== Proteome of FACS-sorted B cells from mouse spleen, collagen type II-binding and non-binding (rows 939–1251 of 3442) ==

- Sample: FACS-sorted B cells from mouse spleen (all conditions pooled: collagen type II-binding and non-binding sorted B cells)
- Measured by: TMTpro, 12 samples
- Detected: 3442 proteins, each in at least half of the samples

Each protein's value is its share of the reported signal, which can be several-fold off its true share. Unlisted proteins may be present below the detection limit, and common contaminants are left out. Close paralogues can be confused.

939. Arf1/Arf3/Arf2 – ADP-ribosylation factor 1 | 0.02%
940. Erh – Enhancer of rudimentary homolog | 0.02%
941. Nifk – MKI67 FHA domain-interacting nucleolar phosphoprotein | 0.02%
942. Smap2 – Stromal membrane-associated protein 2 | 0.02%
943. Hnrnph2 – Heterogeneous nuclear ribonucleoprotein H2 | 0.02%
944. Zmpste24 – CAAX prenyl protease 1 homolog | 0.02%
945. Cnbp – CCHC-type zinc finger nucleic acid binding protein | 0.02%
946. Sympk – Symplekin | 0.02%
947. Ddx19a – ATP-dependent RNA helicase DDX19A | 0.02%
948. Cox5b – Cytochrome c oxidase subunit 5B, mitochondrial | 0.02%
949. C1qbp – Complement component 1 Q subcomponent-binding protein, mitochondrial | 0.02%
950. Isg20l2 – Interferon-stimulated 20 kDa exonuclease-like 2 | 0.02%
951. Nherf1 – Na(+)/H(+) exchange regulatory cofactor NHE-RF1 | 0.02%
952. Tpm4 – Tropomyosin alpha-4 chain | 0.02%
953. Ctsh – Pro-cathepsin H | 0.02%
954. Gar1 – H/ACA ribonucleoprotein complex subunit 1 | 0.02%
955. H2-K1 – H-2 class I histocompatibility antigen, K-Q alpha chain | 0.02%
956. Rpl38 – Large ribosomal subunit protein eL38 | 0.02%
957. Rpl13a – Large ribosomal subunit protein uL13 | 0.02%
958. Selenoh – Selenoprotein H | 0.02%
959. Atl3 – Atlastin-3 | 0.02%
960. Septin1 – Septin-1 | 0.02%
961. Mtap – S-methyl-5'-thioadenosine phosphorylase | 0.02%
962. Uba6 – Ubiquitin-like modifier-activating enzyme 6 | 0.02%
963. Thoc2 – THO complex subunit 2 | 0.02%
964. Hpf1 – Histone PARylation factor 1 | 0.02%
965. Psmb1 – Proteasome subunit beta type-1 | 0.02%
966. Luc7l3 – Luc7-like protein 3 | 0.02%
967. Gabpa – GA-binding protein alpha chain | 0.02%
968. Cdv3 – Protein CDV3 | 0.02%
969. Prpf38b – Pre-mRNA-splicing factor 38B | 0.02%
970. Rbm8a – RNA-binding protein 8A | 0.02%
971. Ykt6 – Synaptobrevin homolog YKT6 | 0.02%
972. Rpl22 – Large ribosomal subunit protein eL22 | 0.02%
973. Chlsn – Cholesin | 0.019%
974. Ak3 – GTP:AMP phosphotransferase AK3, mitochondrial | 0.019%
975. Csde1 – Cold shock domain-containing protein E1 | 0.019%
976. Slc25a11 – Mitochondrial 2-oxoglutarate/malate carrier protein | 0.019%
977. Cops4 – COP9 signalosome complex subunit 4 | 0.019%
978. Tor1aip1 – Torsin-1A-interacting protein 1 | 0.019%
979. Psmb8 – Proteasome subunit beta type-8 | 0.019%
980. Rrp12 – RRP12-like protein | 0.019%
981. Ankle2 – Ankyrin repeat and LEM domain-containing protein 2 | 0.019%
982. Anxa7 – Annexin A7 | 0.019%
983. Rabep2 – Rab GTPase-binding effector protein 2 | 0.019%
984. Pfkp – ATP-dependent 6-phosphofructokinase, platelet type | 0.019%
985. Tbc1d5 – TBC1 domain family member 5 | 0.019%
986. Fth1 – Ferritin heavy chain | 0.019%
987. Gars1 – Glycine--tRNA ligase | 0.019%
988. Git2 – ARF GTPase-activating protein GIT2 | 0.019%
989. Tars1 – Threonine--tRNA ligase 1, cytoplasmic | 0.019%
990. Pfdn6 – Prefoldin subunit 6 | 0.019%
991. Psmd12 – 26S proteasome non-ATPase regulatory subunit 12 | 0.019%
992. Krr1 – KRR1 small subunit processome component homolog | 0.019%
993. Diaph1 – Protein diaphanous homolog 1 | 0.019%
994. Akap8 – A-kinase anchor protein 8 | 0.019%
995. Iws1 – Protein IWS1 homolog | 0.019%
996. Sbds – Ribosome maturation protein SBDS | 0.019%
997. Sgpl1 – Sphingosine-1-phosphate lyase 1 | 0.019%
998. Galnt1 – Polypeptide N-acetylgalactosaminyltransferase 1 | 0.019%
999. Apeh – Acylamino-acid-releasing enzyme | 0.019%
1000. Blmh – Bleomycin hydrolase | 0.019%
1001. St13 – Hsc70-interacting protein | 0.019%
1002. Magoh – Protein mago nashi homolog | 0.019%
1003. Znf22 – Zinc finger protein 22 | 0.019%
1004. Cbx5 – Chromobox protein homolog 5 | 0.019%
1005. Rbm28 – RNA-binding protein 28 | 0.019%
1006. Kpna3 – Importin subunit alpha-4 | 0.019%
1007. Sypl1 – Synaptophysin like 1 | 0.019%
1008. Ddx1 – ATP-dependent RNA helicase DDX1 | 0.019%
1009. Wdr3 – WD repeat-containing protein 3 | 0.019%
1010. Arap1 – Arf-GAP with Rho-GAP domain, ANK repeat and PH domain-containing protein 1 | 0.019%
1011. Otub1 – Ubiquitin thioesterase OTUB1 | 0.019%
1012. Rbm17 – Splicing factor 45 | 0.019%
1013. Gmps – GMP synthase [glutamine-hydrolyzing] | 0.019%
1014. Arhgef6 – Rho guanine nucleotide exchange factor 6 | 0.019%
1015. Hadh – Hydroxyacyl-coenzyme A dehydrogenase, mitochondrial | 0.019%
1016. Rpl27a – Large ribosomal subunit protein uL15 | 0.019%
1017. Paics – Bifunctional phosphoribosylaminoimidazole carboxylase/phosphoribosylaminoimidazole succinocarboxamide synthetase | 0.019%
1018. Ddx27 – Probable ATP-dependent RNA helicase DDX27 | 0.019%
1019. Aldh18a1 – Delta-1-pyrroline-5-carboxylate synthase | 0.018%
1020. Myef2 – Myelin expression factor 2 | 0.018%
1021. Psmd5 – 26S proteasome non-ATPase regulatory subunit 5 | 0.018%
1022. Rpl10/Rpl10l – Large ribosomal subunit protein uL16 | 0.018%
1023. Pdcd10 – Programmed cell death protein 10 | 0.018%
1024. Sumo1 – Small ubiquitin-related modifier 1 | 0.018%
1025. Cirbp – Cold-inducible RNA-binding protein | 0.018%
1026. Acsl1 – Long-chain-fatty-acid--CoA ligase 1 | 0.018%
1027. Abcb7 – Iron-sulfur clusters transporter ABCB7, mitochondrial | 0.018%
1028. Gcn1 – Stalled ribosome sensor GCN1 | 0.018%
1029. Cpsf1 – Cleavage and polyadenylation specificity factor subunit 1 | 0.018%
1030. Srsf11 – Serine and arginine-rich splicing factor 11 | 0.018%
1031. Kctd12 – BTB/POZ domain-containing protein KCTD12 | 0.018%
1032. Znf638 – Zinc finger protein 638 | 0.018%
1033. Eef1d – Elongation factor 1-delta | 0.018%
1034. Chtop – Chromatin target of PRMT1 protein | 0.018%
1035. Msh6 – DNA mismatch repair protein Msh6 | 0.018%
1036. H1-0 – Histone H1.0 | 0.018%
1037. Efhd2 – EF-hand domain-containing protein D2 | 0.018%
1038. Cstf3 – Cleavage stimulation factor subunit 3 | 0.018%
1039. Sash3 – SAM and SH3 domain-containing protein 3 | 0.018%
1040. Rtcb – RNA-splicing ligase RtcB homolog | 0.018%
1041. Scamp2 – Secretory carrier-associated membrane protein 2 | 0.018%
1042. Plpbp – Pyridoxal phosphate homeostasis protein | 0.018%
1043. Smarce1 – SWI/SNF-related matrix-associated actin-dependent regulator of chromatin subfamily E member 1 | 0.018%
1044. Vps25 – Vacuolar protein-sorting-associated protein 25 | 0.018%
1045. Aars1 – Alanine--tRNA ligase, cytoplasmic | 0.018%
1046. Snrpg – Small nuclear ribonucleoprotein G | 0.018%
1047. Kcnab2 – Voltage-gated potassium channel subunit beta-2 | 0.018%
1048. H2-DMa – H2-M alpha | 0.018%
1049. Arcn1 – Coatomer subunit delta | 0.018%
1050. Uqcrfs1 – Cytochrome b-c1 complex subunit Rieske, mitochondrial | 0.018%
1051. Rock1 – Rho-associated protein kinase 1 | 0.018%
1052. Mical1 – [F-actin]-monooxygenase MICAL1 | 0.018%
1053. Fkbp15 – FK506-binding protein 15 | 0.018%
1054. Ints5 – Uncharacterized protein C11orf98 homolog | 0.018%
1055. Ctbp1/Ctbp2 – C-terminal-binding protein 1 | 0.018%
1056. Vdac3 – Non-selective voltage-gated ion channel VDAC3 | 0.018%
1057. Atp6v1b2 – V-type proton ATPase subunit B, brain isoform | 0.018%
1058. Mcm3 – DNA replication licensing factor MCM3 | 0.018%
1059. Nipsnap3b – Protein NipSnap homolog 3B | 0.018%
1060. Psme3 – Proteasome activator complex subunit 3 | 0.018%
1061. Lpxn – Leupaxin | 0.018%
1062. Nckap1l – Nck-associated protein 1-like | 0.018%
1063. Tbl3 – Transducin beta-like protein 3 | 0.018%
1064. Cul3 – Cullin-3 | 0.018%
1065. Adss2 – Adenylosuccinate synthetase isozyme 2 | 0.018%
1066. Tsnax – Translin-associated protein X | 0.018%
1067. Ube2m – NEDD8-conjugating enzyme Ubc12 | 0.018%
1068. Parp3 – Protein mono-ADP-ribosyltransferase PARP3 | 0.018%
1069. Stx7 – Syntaxin-7 | 0.018%
1070. Luc7l2 – Putative RNA-binding protein Luc7-like 2 | 0.018%
1071. Sec23ip – SEC23-interacting protein | 0.017%
1072. Eif5 – Eukaryotic translation initiation factor 5 | 0.017%
1073. Snx9 – Sorting nexin-9 | 0.017%
1074. Skp1 – S-phase kinase-associated protein 1 | 0.017%
1075. Rfc4 – Replication factor C subunit 4 | 0.017%
1076. Ahnak – AHNAK nucleoprotein | 0.017%
1077. Eif3g – Eukaryotic translation initiation factor 3 subunit G | 0.017%
1078. Zc3h15 – Zinc finger CCCH domain-containing protein 15 | 0.017%
1079. Psma5 – Proteasome subunit alpha type-5 | 0.017%
1080. Ktn1 – Kinectin | 0.017%
1081. Rps6ka3/Rps6ka1 – Ribosomal protein S6 kinase alpha-3 | 0.017%
1082. Rpl22l1 – Ribosomal protein eL22-like 1 | 0.017%
1083. Acap1 – Arf-GAP with coiled-coil, ANK repeat and PH domain-containing protein 1 | 0.017%
1084. Ctss – Cathepsin S | 0.017%
1085. Sec22b – Vesicle-trafficking protein SEC22b | 0.017%
1086. Ppp3r1 – Calcineurin subunit B type 1 | 0.017%
1087. Itsn2 – Intersectin-2 | 0.017%
1088. Hprt1 – Hypoxanthine-guanine phosphoribosyltransferase | 0.017%
1089. Sae1 – SUMO-activating enzyme subunit 1 | 0.017%
1090. Sf3a2 – Splicing factor 3A subunit 2 | 0.017%
1091. Rad23a – UV excision repair protein RAD23 homolog A | 0.017%
1092. Arhgap1 – Rho GTPase-activating protein 1 | 0.017%
1093. Lgals9 – Galectin-9 | 0.017%
1094. Eif4g2 – Eukaryotic translation initiation factor 4 gamma 2 | 0.017%
1095. Rtn4 – Reticulon-4 | 0.017%
1096. Rbm3 – RNA-binding protein 3 | 0.017%
1097. Slc25a20 – Mitochondrial carnitine/acylcarnitine carrier protein | 0.017%
1098. Pfdn1 – Prefoldin subunit 1 | 0.017%
1099. Baz1a – Bromodomain adjacent to zinc finger domain protein 1A | 0.017%
1100. Gsdma/Gsdma2 – Gasdermin-A | 0.017%
1101. Tuba4a – Tubulin alpha-4A chain | 0.017%
1102. Snrpc – U1 small nuclear ribonucleoprotein C | 0.017%
1103. Msh2 – DNA mismatch repair protein Msh2 | 0.017%
1104. Stat3 – Signal transducer and activator of transcription 3 | 0.017%
1105. Brd4 – Bromodomain-containing protein 4 | 0.017%
1106. Mia3 – Transport and Golgi organization protein 1 homolog | 0.017%
1107. Gspt1 – Eukaryotic peptide chain release factor GTP-binding subunit ERF3A | 0.017%
1108. Dhrs1 – Dehydrogenase/reductase SDR family member 1 | 0.017%
1109. Pgrmc1 – Membrane-associated progesterone receptor component 1 | 0.017%
1110. Prkd2 – Serine/threonine-protein kinase D2 | 0.017%
1111. Krt18 – Keratin, type I cytoskeletal 18 | 0.017%
1112. Utp23 – rRNA-processing protein UTP23 homolog | 0.017%
1113. Dhrs4 – Dehydrogenase/reductase SDR family member 4 | 0.017%
1114. Grhpr – Glyoxylate reductase/hydroxypyruvate reductase | 0.016%
1115. Cdc73 – Parafibromin | 0.016%
1116. Nup155 – Nuclear pore complex protein Nup155 | 0.016%
1117. Mat2a – S-adenosylmethionine synthase isoform type-2 | 0.016%
1118. Sod1 – Superoxide dismutase [Cu-Zn] | 0.016%
1119. Evl – Ena/VASP-like protein | 0.016%
1120. Mta3 – Metastasis-associated protein MTA3 | 0.016%
1121. Ikzf1 – DNA-binding protein Ikaros | 0.016%
1122. Ppif – Peptidyl-prolyl cis-trans isomerase F, mitochondrial | 0.016%
1123. Cnot1 – CCR4-NOT transcription complex subunit 1 | 0.016%
1124. Adsl – Adenylosuccinate lyase | 0.016%
1125. Eif4b – Eukaryotic translation initiation factor 4B | 0.016%
1126. Suclg1 – Succinate--CoA ligase [ADP/GDP-forming] subunit alpha, mitochondrial | 0.016%
1127. Psap – Prosaposin | 0.016%
1128. Marcks – Myristoylated alanine-rich C-kinase substrate | 0.016%
1129. Rnmt – mRNA cap guanine-N(7) methyltransferase | 0.016%
1130. Snx12 – Sorting nexin-12 | 0.016%
1131. Zfr – Zinc finger RNA-binding protein | 0.016%
1132. Umps – Uridine 5'-monophosphate synthase | 0.016%
1133. Vps35 – Vacuolar protein sorting-associated protein 35 | 0.016%
1134. Wdr46 – WD repeat-containing protein 46 | 0.016%
1135. Stat5b – Signal transducer and activator of transcription 5B | 0.016%
1136. Rps15a – Small ribosomal subunit protein uS8 | 0.016%
1137. Hsdl1 – Inactive hydroxysteroid dehydrogenase-like protein 1 | 0.016%
1138. Iars1 – Isoleucine--tRNA ligase, cytoplasmic | 0.016%
1139. Scp2 – Sterol carrier protein 2 | 0.016%
1140. Zc3hav1 – Zinc finger CCCH-type antiviral protein 1 | 0.016%
1141. Cmpk2 – UMP-CMP kinase 2, mitochondrial | 0.016%
1142. Dctn2 – Dynactin subunit 2 | 0.016%
1143. Grk2 – Beta-adrenergic receptor kinase 1 | 0.016%
1144. Idh1 – Isocitrate dehydrogenase [NADP] cytoplasmic | 0.016%
1145. Acads – Short-chain specific acyl-CoA dehydrogenase, mitochondrial | 0.016%
1146. Gpx1 – Glutathione peroxidase 1 | 0.016%
1147. Lars1 – Leucine--tRNA ligase, cytoplasmic | 0.016%
1148. Morc3 – MORC family CW-type zinc finger protein 3 | 0.016%
1149. Gatad2a – Transcriptional repressor p66 alpha | 0.016%
1150. Casp8 – Caspase-8 | 0.016%
1151. Nme1 – Nucleoside diphosphate kinase A | 0.016%
1152. Ap2a1 – AP-2 complex subunit alpha-1 | 0.016%
1153. Cybc1 – Cytochrome b-245 chaperone 1 | 0.016%
1154. Erbin – Erbin | 0.016%
1155. Zranb2 – Zinc finger Ran-binding domain-containing protein 2 | 0.016%
1156. Prpsap2 – Phosphoribosyl pyrophosphate synthase-associated protein 2 | 0.016%
1157. Fis1 – Mitochondrial fission 1 protein | 0.016%
1158. Lrrfip1 – Leucine-rich repeat flightless-interacting protein 1 | 0.016%
1159. Chmp4b – Charged multivesicular body protein 4b | 0.016%
1160. Atp5f1e – ATP synthase F(1) complex subunit epsilon, mitochondrial | 0.016%
1161. Ylpm1 – YLP motif-containing protein 1 | 0.016%
1162. Nhp2 – H/ACA ribonucleoprotein complex subunit 2 | 0.016%
1163. Cstf2 – Cleavage stimulation factor subunit 2 | 0.016%
1164. Reep5 – Receptor expression-enhancing protein 5 | 0.015%
1165. Prkcsh – Glucosidase 2 subunit beta | 0.015%
1166. Cpne1 – Copine-1 | 0.015%
1167. Dlat – Dihydrolipoyllysine-residue acetyltransferase component of pyruvate dehydrogenase complex, mitochondrial | 0.015%
1168. Nelfa – Negative elongation factor A | 0.015%
1169. Hexb – Beta-hexosaminidase subunit beta | 0.015%
1170. Phf5a – PHD finger-like domain-containing protein 5A | 0.015%
1171. Metap2 – Methionine aminopeptidase 2 | 0.015%
1172. Por – NADPH--cytochrome P450 reductase | 0.015%
1173. Ncf4 – Neutrophil cytosol factor 4 | 0.015%
1174. Mtarc2 – Mitochondrial amidoxime reducing component 2 | 0.015%
1175. Nmral1 – NmrA-like family domain-containing protein 1 | 0.015%
1176. Nucks1 – Nuclear ubiquitous casein and cyclin-dependent kinase substrate 1 | 0.015%
1177. Ppp2r2a – Serine/threonine-protein phosphatase 2A 55 kDa regulatory subunit B alpha isoform | 0.015%
1178. Qars1 – Glutamine--tRNA ligase | 0.015%
1179. Nipbl – Nipped-B-like protein | 0.015%
1180. Cyb5r3 – NADH-cytochrome b5 reductase 3 | 0.015%
1181. Aqr – RNA helicase aquarius | 0.015%
1182. Wdr36 – WD repeat domain 36 | 0.015%
1183. Stag2 – Cohesin subunit SA-2 | 0.015%
1184. Naa15 – N-alpha-acetyltransferase 15, NatA auxiliary subunit | 0.015%
1185. Lnpep – Leucyl-cystinyl aminopeptidase | 0.015%
1186. Rpl37a – Large ribosomal subunit protein eL43 | 0.015%
1187. Ap2s1 – AP-2 complex subunit sigma | 0.015%
1188. Mars1 – Methionine--tRNA ligase, cytoplasmic | 0.015%
1189. Themis2 – Protein THEMIS2 | 0.015%
1190. Ftl1 – Ferritin light chain 1 | 0.015%
1191. Psmb7 – Proteasome subunit beta type-7 | 0.015%
1192. Ptpn2 – Tyrosine-protein phosphatase non-receptor type 2 | 0.015%
1193. Smarcb1 – SWI/SNF-related matrix-associated actin-dependent regulator of chromatin subfamily B member 1 | 0.015%
1194. Ifi47 – GTP-binding protein | 0.015%
1195. Card11 – Caspase recruitment domain-containing protein 11 | 0.015%
1196. Snrpf – Small nuclear ribonucleoprotein F | 0.015%
1197. Ssbp1 – Single-stranded DNA-binding protein, mitochondrial | 0.015%
1198. Btf3 – Transcription factor BTF3 | 0.015%
1199. Prkaca – cAMP-dependent protein kinase catalytic subunit alpha | 0.015%
1200. Elf1 – ETS-related transcription factor Elf-1 | 0.015%
1201. Cwc15 – Spliceosome-associated protein CWC15 homolog | 0.015%
1202. Hsd17b4 – Peroxisomal multifunctional enzyme type 2 | 0.015%
1203. Mcm4 – DNA replication licensing factor MCM4 | 0.015%
1204. Lyar – Cell growth-regulating nucleolar protein | 0.014%
1205. Ostf1 – Osteoclast-stimulating factor 1 | 0.014%
1206. Ppil1 – Peptidyl-prolyl cis-trans isomerase-like 1 | 0.014%
1207. Pgm2 – Phosphopentomutase | 0.014%
1208. Gnb1 – Guanine nucleotide-binding protein G(I)/G(S)/G(T) subunit beta-1 | 0.014%
1209. Bptf – Bromodomain PHD finger transcription factor | 0.014%
1210. Raver1 – Ribonucleoprotein PTB-binding 1 | 0.014%
1211. Vasp – Vasodilator-stimulated phosphoprotein | 0.014%
1212. Csrp1 – Cysteine and glycine-rich protein 1 | 0.014%
1213. Ptpa – Serine/threonine-protein phosphatase 2A activator | 0.014%
1214. Nup133 – Nuclear pore complex protein Nup133 | 0.014%
1215. Ddx6 – Probable ATP-dependent RNA helicase DDX6 | 0.014%
1216. Them6 – Protein THEM6 | 0.014%
1217. Dok3 – Docking protein 3 | 0.014%
1218. Wdr43 – WD repeat-containing protein 43 | 0.014%
1219. Rexo4 – RNA exonuclease 4 | 0.014%
1220. Mrpl15 – Large ribosomal subunit protein uL15m | 0.014%
1221. Ass1 – Argininosuccinate synthase | 0.014%
1222. Ist1 – IST1 homolog | 0.014%
1223. Ndufb5 – NADH dehydrogenase [ubiquinone] 1 beta subcomplex subunit 5, mitochondrial | 0.014%
1224. Rpl36 – Large ribosomal subunit protein eL36 | 0.014%
1225. Tnfaip8 – Tumor necrosis factor alpha-induced protein 8 | 0.014%
1226. Wars1 – Tryptophan--tRNA ligase, cytoplasmic | 0.014%
1227. Akr7a2 – Aflatoxin B1 aldehyde reductase member 2 | 0.014%
1228. Plek – Pleckstrin | 0.014%
1229. Hibch – 3-hydroxyisobutyryl-CoA hydrolase, mitochondrial | 0.014%
1230. Isy1 – Pre-mRNA-splicing factor ISY1 homolog | 0.014%
1231. Rbm22 – Pre-mRNA-splicing factor RBM22 | 0.014%
1232. Eif3d – Eukaryotic translation initiation factor 3 subunit D | 0.014%
1233. Cpsf2 – Cleavage and polyadenylation specificity factor subunit 2 | 0.014%
1234. Sorl1 – Sortilin-related receptor | 0.014%
1235. Ptpn1 – Tyrosine-protein phosphatase non-receptor type 1 | 0.014%
1236. Ddx47 – Probable ATP-dependent RNA helicase DDX47 | 0.014%
1237. Cpsf3 – Cleavage and polyadenylation specificity factor subunit 3 | 0.014%
1238. Mrto4 – mRNA turnover protein 4 homolog | 0.014%
1239. Nvl – Nuclear valosin-containing protein-like | 0.014%
1240. Ythdc1 – YTH domain-containing protein 1 | 0.014%
1241. Dpf2 – Zinc finger protein ubi-d4 | 0.014%
1242. Pcbp2 – Poly(rC)-binding protein 2 | 0.014%
1243. Armc10 – Armadillo repeat-containing protein 10 | 0.014%
1244. H2az2/H2az1 – Histone H2A.V | 0.014%
1245. Rufy1 – RUN and FYVE domain-containing protein 1 | 0.014%
1246. Cc2d1b – Coiled-coil and C2 domain-containing protein 1B | 0.014%
1247. Gvin1 – Interferon-induced very large GTPase 1 | 0.014%
1248. Tmed7 – Transmembrane emp24 domain-containing protein 7 | 0.014%
1249. Zc3h13 – Zinc finger CCCH domain-containing protein 13 | 0.014%
1250. Psmd7 – 26S proteasome non-ATPase regulatory subunit 7 | 0.014%
1251. Mri1 – Methylthioribose-1-phosphate isomerase | 0.014%